Homo sapiens ZNF92 – Zinc finger protein 92

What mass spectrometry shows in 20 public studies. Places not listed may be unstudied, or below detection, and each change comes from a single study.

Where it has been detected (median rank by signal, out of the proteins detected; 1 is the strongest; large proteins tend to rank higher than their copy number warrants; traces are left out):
HEK293 cells  #3800 of 8100 (3 studies, 2800 to 5100)
iPSC-derived midbrain progenitor cells  #3700 of 6700 (1 study)
A375 cells  #3800 of 6100 (1 study)
SEM cells  #4500 of 8100 (1 study)
RC-K8 cells  #4700 of 7800 (1 study)
OCI-Ly1 cells  #5300 of 7900 (1 study)
MV4-11 cells  #5500 of 8400 (2 studies, 4800 to 6300)
LS180 cells  #6400 of 11000 (1 study)

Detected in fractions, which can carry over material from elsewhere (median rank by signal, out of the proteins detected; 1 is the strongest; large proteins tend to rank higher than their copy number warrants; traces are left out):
HEK293T cells, microsomes  #500 of 5600 (1 study)

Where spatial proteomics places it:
nucleus  NCI-H727 cells

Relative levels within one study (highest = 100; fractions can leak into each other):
fractions of HEK293T cells: microsomes 100, SEC61b-positive ER membrane vesicles 51, whole 38

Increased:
MG132 vs DMSO in complete medium, in human HEK293T cells: 1.9x (n=4)
MG132 vs DMSO in cysteine-free medium, in human HEK293T cells: quantified only in MG132 cys-free (n=4)
talazoparib (50 nM, 48 h) vs DMSO, in human MEL202 uveal melanoma cells with SF3B1 R625G mutation: 1.4x (n=3)
JNJ-64619178 plus indisulam (96 h) vs DMSO, in human PSN1 pancreatic cancer cells: 2.1x (n=8)

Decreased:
Ngn2-induced neurons (18 days) vs hiPSCs, in human hiPSC-derived Ngn2-induced neurons vs human hiPSCs: 2.7x (n=2)
acidic pH 6.4 vs pH 7.4, both in hypoxia, in human SW1222 colorectal cancer cells: 1.8x (n=3)

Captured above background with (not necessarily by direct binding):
TurboID-TRIM52 pull-down vs TurboID-EGFP pull-down, both with epoxomicin, in streptavidin pull-downs of biotinylated proteins from human RKO cells expressing TurboID-TRIM52 vs streptavidin pull-downs of biotinylated proteins from human RKO cells expressing TurboID-EGFP: quantified only in TRIM52 epoxomicin (n=3)
H3K9me3-targeted ProtA-Turbo vs IgG-targeted control, in streptavidin pull-downs after antibody-targeted ProtA-Turbo biotinylation in human U937 cells: quantified only in H3K9me3 targeted (n=3)

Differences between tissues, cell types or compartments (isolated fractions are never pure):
microsomes vs cell lysate, in human HEK293T cells expressing cleavable epitope-tagged SEC61b: 2.5x higher (n=3)